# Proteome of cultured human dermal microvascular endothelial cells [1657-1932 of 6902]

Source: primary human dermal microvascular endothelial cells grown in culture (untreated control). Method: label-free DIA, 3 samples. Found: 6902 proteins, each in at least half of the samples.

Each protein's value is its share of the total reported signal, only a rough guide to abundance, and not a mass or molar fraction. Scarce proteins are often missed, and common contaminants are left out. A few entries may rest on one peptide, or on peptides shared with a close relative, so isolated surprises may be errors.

rank,gene,name,share (ppm)
1657,PEF1,Peflin,85
1658,ORC4,Origin recognition complex subunit 4,85
1659,TRMT112,Multifunctional methyltransferase subunit TRM112-like protein,85
1660,PSPH,Phosphoserine phosphatase,85
1661,ASAH1,Acid ceramidase,85
1662,HEBP2,Heme-binding protein 2,85
1663,SQSTM1,Sequestosome-1,85
1664,CBFB,Core-binding factor subunit beta,85
1665,SNX5,Sorting nexin-5,85
1666,GPHN,Gephyrin,85
1667,ARHGEF2,Rho guanine nucleotide exchange factor 2,85
1668,CUL2,Cullin-2,85
1669,STK4,Serine/threonine-protein kinase 4,85
1670,BACC1,BPTF-associated chromatin complex component 1,85
1671,DDX56,Probable ATP-dependent RNA helicase DDX56,84
1672,SMCHD1,Structural maintenance of chromosomes flexible hinge domain-containing protein 1,84
1673,UTRN,Utrophin,84
1674,PSME4,Proteasome activator complex subunit 4,84
1675,GYG1,Glycogenin-1,84
1676,MTDH,Protein LYRIC,84
1677,CBR3,Carbonyl reductase [NADPH] 3,84
1678,RRP1,Ribosomal RNA processing protein 1 homolog A,84
1679,PIK3C3,Phosphatidylinositol 3-kinase catalytic subunit type 3,84
1680,FAM50A,Protein FAM50A,84
1681,REXO2,"Oligoribonuclease, mitochondrial",84
1682,PIH1D1,PIH1 domain-containing protein 1,84
1683,CLTCL1,Clathrin heavy chain 2,84
1684,DR1,Protein Dr1,84
1685,SORD,Sorbitol dehydrogenase,83
1686,IWS1,Protein IWS1 homolog,83
1687,GBE1,"1,4-alpha-glucan-branching enzyme",83
1688,RHOF,Rho-related GTP-binding protein RhoF,83
1689,NUP205,Nuclear pore complex protein Nup205,83
1690,NCBP1,Nuclear cap-binding protein subunit 1,83
1691,SEC14L2,SEC14-like protein 2,83
1692,MCRIP1,Mapk-regulated corepressor-interacting protein 1,83
1693,CLPX,"ATP-dependent clpX-like chaperone, mitochondrial",83
1694,TIMM13,Mitochondrial import inner membrane translocase subunit Tim13,83
1695,BTF3L4,Transcription factor BTF3 homolog 4,83
1696,MED1,Mediator of RNA polymerase II transcription subunit 1,83
1697,LACTB2,Endoribonuclease LACTB2,83
1698,MYCBP,c-Myc-binding protein,83
1699,DSP,Desmoplakin,83
1700,SKIC8,Superkiller complex protein 8,83
1701,AP3D1,AP-3 complex subunit delta-1,83
1702,TXNDC9,Thioredoxin domain-containing protein 9,82
1703,OSBP,Oxysterol-binding protein 1,82
1704,NDUFS2,"NADH dehydrogenase [ubiquinone] iron-sulfur protein 2, mitochondrial",82
1705,TPM2,Tropomyosin beta chain,82
1706,PLPBP,Pyridoxal phosphate homeostasis protein,82
1707,ECPAS,Proteasome adapter and scaffold protein ECM29,82
1708,MSH2,DNA mismatch repair protein Msh2,82
1709,PHF5A,PHD finger-like domain-containing protein 5A,82
1710,C2orf69,Mitochondrial protein C2orf69,82
1711,MMS19,MMS19 nucleotide excision repair protein homolog,82
1712,ZMPSTE24,CAAX prenyl protease 1 homolog,82
1713,NECAP2,Adaptin ear-binding coat-associated protein 2,81
1714,MTA3,Metastasis-associated protein MTA3,81
1715,SMIM10L2A,Small integral membrane protein 10-like protein 2A,81
1716,DCTPP1,dCTP pyrophosphatase 1,81
1717,STAT3,Signal transducer and activator of transcription 3,81
1718,SEC16A,Protein transport protein Sec16A,81
1719,EDC4,Enhancer of mRNA-decapping protein 4,81
1720,PDIA5,Protein disulfide-isomerase A5,81
1721,WARS1,"Tryptophan--tRNA ligase, cytoplasmic",81
1722,RAP2C,Ras-related protein Rap-2c,81
1723,UMPS,Uridine 5'-monophosphate synthase,81
1724,NOB1,RNA-binding protein NOB1,81
1725,CUL4B,Cullin-4B,81
1726,HDHD5,Haloacid dehalogenase-like hydrolase domain-containing 5,81
1727,NDUFAB1,"Acyl carrier protein, mitochondrial",81
1728,SART3,"Spliceosome associated factor 3, U4/U6 recycling protein",80
1729,TIGAR,"Fructose-2,6-bisphosphatase TIGAR",80
1730,WDR43,WD repeat-containing protein 43,80
1731,IMP4,U3 small nucleolar ribonucleoprotein protein IMP4,80
1732,MRPS2,Small ribosomal subunit protein uS2m,80
1733,GALNS,N-acetylgalactosamine-6-sulfatase,80
1734,SMARCC1,SWI/SNF complex subunit SMARCC1,80
1735,DNPEP,Aspartyl aminopeptidase,80
1736,ENSG00000276345,,80
1737,XPO5,Exportin-5,80
1738,GET4,Golgi to ER traffic protein 4 homolog,80
1739,STAMBP,STAM-binding protein,80
1740,VTA1,Vacuolar protein sorting-associated protein VTA1 homolog,80
1741,CUL3,Cullin-3,80
1742,OSGEP,tRNA N6-adenosine threonylcarbamoyltransferase,80
1743,RAD21,Double-strand-break repair protein rad21 homolog,80
1744,PON2,Serum paraoxonase/arylesterase 2,80
1745,HNRNPH2,Heterogeneous nuclear ribonucleoprotein H2,79
1746,GALK1,Galactokinase,79
1747,MLEC,Malectin,79
1748,HEATR3,HEAT repeat-containing protein 3,79
1749,POLR2D,DNA-directed RNA polymerase II subunit RPB4,79
1750,ESYT2,Extended synaptotagmin-2,79
1751,SNTB2,Beta-2-syntrophin,79
1752,MTHFS,5-formyltetrahydrofolate cyclo-ligase,79
1753,CCDC6,Coiled-coil domain-containing protein 6,79
1754,GPKOW,G-patch domain and KOW motifs-containing protein,79
1755,CLPTM1,Putative lipid scramblase CLPTM1,79
1756,SUCLG2,"Succinate--CoA ligase [GDP-forming] subunit beta, mitochondrial",79
1757,CHCHD3,MICOS complex subunit MIC19,79
1758,POLDIP2,Polymerase delta-interacting protein 2,78
1759,SNX27,Sorting nexin-27,78
1760,OGT,UDP-N-acetylglucosamine--peptide N-acetylglucosaminyltransferase 110 kDa subunit,78
1761,AP3S1,AP-3 complex subunit sigma-1,78
1762,TRAPPC3,Trafficking protein particle complex subunit 3,78
1763,UFL1,E3 UFM1-protein ligase 1,78
1764,DDX54,ATP-dependent RNA helicase DDX54,78
1765,DIAPH1,Protein diaphanous homolog 1,78
1766,BTAF1,TATA-binding protein-associated factor 172,78
1767,TMSB4X,Thymosin beta-4,78
1768,TAX1BP3,Tax1-binding protein 3,78
1769,AASDHPPT,L-aminoadipate-semialdehyde dehydrogenase-phosphopantetheinyl transferase,77
1770,ZFR,Zinc finger RNA-binding protein,77
1771,NDUFA2,NADH dehydrogenase [ubiquinone] 1 alpha subcomplex subunit 2,77
1772,VAPB,Vesicle-associated membrane protein-associated protein B/C,77
1773,HADH,"Hydroxyacyl-coenzyme A dehydrogenase, mitochondrial",77
1774,ACAA1,"3-ketoacyl-CoA thiolase, peroxisomal",77
1775,ABI1,Abl interactor 1,77
1776,PATL1,Protein PAT1 homolog 1,77
1777,MAN2A1,Alpha-mannosidase 2,77
1778,GOSR2,Golgi SNAP receptor complex member 2,77
1779,PRPF31,U4/U6 small nuclear ribonucleoprotein Prp31,77
1780,TXLNA,Alpha-taxilin,77
1781,RAI14,Ankycorbin,77
1782,SFXN3,Sideroflexin-3,77
1783,NUMA1,Nuclear mitotic apparatus protein 1,77
1784,MRPS27,Small ribosomal subunit protein mS27,77
1785,NDUFA5,NADH dehydrogenase [ubiquinone] 1 alpha subcomplex subunit 5,77
1786,GHITM,Growth hormone-inducible transmembrane protein,76
1787,MBNL1,Muscleblind-like protein 1,76
1788,ISOC1,Isochorismatase domain-containing protein 1,76
1789,LDLR,Low-density lipoprotein receptor,76
1790,PITRM1,"Presequence protease, mitochondrial",76
1791,ELOVL1,Very long chain fatty acid elongase 1,76
1792,GSTK1,Glutathione S-transferase kappa 1,76
1793,CCDC86,Coiled-coil domain-containing protein 86,76
1794,MMUT,"Methylmalonyl-CoA mutase, mitochondrial",76
1795,SLC16A3,Monocarboxylate transporter 4,76
1796,NUP98,Nuclear pore complex protein Nup98-Nup96,76
1797,CCDC47,PAT complex subunit CCDC47,76
1798,SMURF2,E3 ubiquitin-protein ligase SMURF2,76
1799,TM4SF1,Transmembrane 4 L6 family member 1,76
1800,SH3GLB1,Endophilin-B1,75
1801,ELP1,Elongator complex protein 1,75
1802,SMC3,Structural maintenance of chromosomes protein 3,75
1803,BCAT2,"Branched-chain-amino-acid aminotransferase, mitochondrial",75
1804,KPNA6,Importin subunit alpha-7,75
1805,FIP1L1,Pre-mRNA 3'-end-processing factor FIP1,75
1806,FAM111B,Serine protease FAM111B,75
1807,RFC5,Replication factor C subunit 5,75
1808,RHOT2,Mitochondrial Rho GTPase 2,75
1809,ENSG00000290230,novel protein,75
1810,WDHD1,WD repeat and HMG-box DNA-binding protein 1,75
1811,NT5E,5'-nucleotidase,75
1812,POLR2A,RNA polymerase II subunit A,75
1813,BCAR1,Breast cancer anti-estrogen resistance protein 1,75
1814,HTRA2,"Serine protease HTRA2, mitochondrial",75
1815,LRRFIP1,Leucine-rich repeat flightless-interacting protein 1,75
1816,HEBP1,Heme-binding protein 1,75
1817,COPS7A,COP9 signalosome complex subunit 7a,75
1818,METAP2,Methionine aminopeptidase 2,75
1819,SUPT4H1,Transcription elongation factor SPT4,75
1820,TIMM50,Mitochondrial import inner membrane translocase subunit TIM50,75
1821,AGFG1,Arf-GAP domain and FG repeat-containing protein 1,74
1822,PTCD3,Small ribosomal subunit protein mS39,74
1823,PPP6R3,Serine/threonine-protein phosphatase 6 regulatory subunit 3,74
1824,SCAF4,SR-related and CTD-associated factor 4,74
1825,NTPCR,Cancer-related nucleoside-triphosphatase,74
1826,IVNS1ABP,Influenza virus NS1A-binding protein,74
1827,PNN,Pinin,74
1828,NDUFS5,NADH dehydrogenase [ubiquinone] iron-sulfur protein 5,74
1829,ELMO2,Engulfment and cell motility protein 2,74
1830,NOC2L,Nucleolar complex protein 2 homolog,74
1831,KRR1,KRR1 small subunit processome component homolog,74
1832,CNOT1,CCR4-NOT transcription complex subunit 1,74
1833,GPR107,Protein GPR107,74
1834,ABHD16A,Phosphatidylserine lipase ABHD16A,74
1835,SMARCB1,SWI/SNF-related matrix-associated actin-dependent regulator of chromatin subfamily B member 1,74
1836,ENSG00000285053,"novel protein, GGPS1-TBCE readthrough",74
1837,HNRNPUL1,Heterogeneous nuclear ribonucleoprotein U-like protein 1,74
1838,RAB32,Ras-related protein Rab-32,74
1839,PREP,Prolyl endopeptidase,74
1840,PMPCB,Mitochondrial-processing peptidase subunit beta,73
1841,NEMF,Ribosome quality control complex subunit NEMF,73
1842,PTK2,Focal adhesion kinase 1,73
1843,ITGB5,Integrin beta-5,73
1844,FMNL2,Formin-like protein 2,73
1845,GORASP2,Golgi reassembly-stacking protein 2,73
1846,ITPRID2,Protein ITPRID2,73
1847,TOMM22,Mitochondrial import receptor subunit TOM22 homolog,73
1848,KGD4,Alpha-ketoglutarate dehydrogenase component 4,73
1849,MESD,LRP chaperone MESD,73
1850,ACOX1,Peroxisomal acyl-coenzyme A oxidase 1,73
1851,BCCIP,BRCA2 and CDKN1A-interacting protein,73
1852,DNAJC19,Mitochondrial import inner membrane translocase subunit TIM14,73
1853,CDC42EP1,Cdc42 effector protein 1,73
1854,EXOC3,Exocyst complex component 3,73
1855,MRPS33,Small ribosomal subunit protein mS33,73
1856,SNRPB2,U2 small nuclear ribonucleoprotein B'',73
1857,C11orf68,UPF0696 protein C11orf68,72
1858,WDR82,WD repeat-containing protein 82,72
1859,CACNG6,Voltage-dependent calcium channel gamma-6 subunit,72
1860,NUP210,Nuclear pore membrane glycoprotein 210,72
1861,LARS2,"Leucine--tRNA ligase, mitochondrial",72
1862,NUP85,Nuclear pore complex protein Nup85,72
1863,EIF2B3,Translation initiation factor eIF2B subunit gamma,72
1864,DCTN1,Dynactin subunit 1,72
1865,DNAJB6,DnaJ homolog subfamily B member 6,72
1866,GATAD2A,Transcriptional repressor p66-alpha,72
1867,RTCA,RNA 3'-terminal phosphate cyclase,72
1868,STX12,Syntaxin-12,72
1869,STAU2,Double-stranded RNA-binding protein Staufen homolog 2,72
1870,EIF2B5,Translation initiation factor eIF2B subunit epsilon,72
1871,SREK1,Splicing regulatory glutamine/lysine-rich protein 1,72
1872,ARFGEF1,Brefeldin A-inhibited guanine nucleotide-exchange protein 1,72
1873,TOR1AIP2,torsin 1A interacting protein 2,72
1874,RPL36A,Large ribosomal subunit protein eL42,72
1875,CPSF1,Cleavage and polyadenylation specificity factor subunit 1,72
1876,SRSF5,Serine/arginine-rich splicing factor 5,72
1877,UCHL3,Ubiquitin carboxyl-terminal hydrolase isozyme L3,72
1878,LSM6,U6 snRNA-associated Sm-like protein LSm6,72
1879,ERAL1,"GTPase Era, mitochondrial",72
1880,TIMM22,Mitochondrial import inner membrane translocase subunit Tim22,72
1881,IER3IP1,Immediate early response 3-interacting protein 1,72
1882,SMNDC1,Survival of motor neuron-related-splicing factor 30,72
1883,FBXO2,F-box only protein 2,72
1884,TNFAIP2,Tumor necrosis factor alpha-induced protein 2,72
1885,WDR18,WD repeat-containing protein 18,71
1886,GEMIN5,Gem-associated protein 5,71
1887,UBE2D1,Ubiquitin-conjugating enzyme E2 D1,71
1888,MRPL39,Large ribosomal subunit protein mL39,71
1889,SORBS3,Vinexin,71
1890,CEP85L,Centrosomal protein of 85 kDa-like,71
1891,UBE2L5,Ubiquitin-conjugating enzyme E2 L5,71
1892,NAA10,N-alpha-acetyltransferase 10,71
1893,PLD3,5'-3' exonuclease PLD3,71
1894,ARL8B,ADP-ribosylation factor-like protein 8B,71
1895,WDR17,WD repeat-containing protein 17,71
1896,YME1L1,ATP-dependent zinc metalloprotease YME1L1,71
1897,CYB5A,Cytochrome b5,71
1898,P4HA1,Prolyl 4-hydroxylase subunit alpha-1,71
1899,COASY,Bifunctional coenzyme A synthase,71
1900,CDV3,Protein CDV3 homolog,71
1901,CAP2,Adenylyl cyclase-associated protein 2,71
1902,SCO1,"Protein SCO1 homolog, mitochondrial",71
1903,CAMK2G,Calcium/calmodulin-dependent protein kinase type II subunit gamma,71
1904,AACS,Acetoacetyl-CoA synthetase,71
1905,ZFYVE16,Zinc finger FYVE domain-containing protein 16,71
1906,WDR70,WD repeat-containing protein 70,71
1907,GPRC5A,Retinoic acid-induced protein 3,70
1908,ITSN2,Intersectin-2,70
1909,EMC2,ER membrane protein complex subunit 2,70
1910,PRPSAP2,Phosphoribosyl pyrophosphate synthase-associated protein 2,70
1911,NDUFS7,"NADH dehydrogenase [ubiquinone] iron-sulfur protein 7, mitochondrial",70
1912,RPA2,Replication protein A 32 kDa subunit,70
1913,POP1,Ribonucleases P/MRP protein subunit POP1,70
1914,USP8,Ubiquitin carboxyl-terminal hydrolase 8,70
1915,OXCT1,"Succinyl-CoA:3-ketoacid coenzyme A transferase 1, mitochondrial",70
1916,PTBP3,Polypyrimidine tract-binding protein 3,70
1917,RPIA,Ribose-5-phosphate isomerase,70
1918,NUP88,Nuclear pore complex protein Nup88,70
1919,JAK1,Tyrosine-protein kinase JAK1,70
1920,PDS5A,Sister chromatid cohesion protein PDS5 homolog A,70
1921,KIF4A,Chromosome-associated kinesin KIF4A,70
1922,IPO8,Importin-8,70
1923,CHCHD2,Coiled-coil-helix-coiled-coil-helix domain-containing protein 2,70
1924,CARMIL1,F-actin-uncapping protein LRRC16A,70
1925,HINT2,Adenosine 5'-monophosphoramidase HINT2,69
1926,POLDIP3,Polymerase delta-interacting protein 3,69
1927,AIDA,"Axin interactor, dorsalization-associated protein",69
1928,PRRC1,Protein PRRC1,69
1929,SVIL,Supervillin,69
1930,TOLLIP,Toll-interacting protein,69
1931,TUBG1,Tubulin gamma-1 chain,69
1932,UBTF,Nucleolar transcription factor 1,69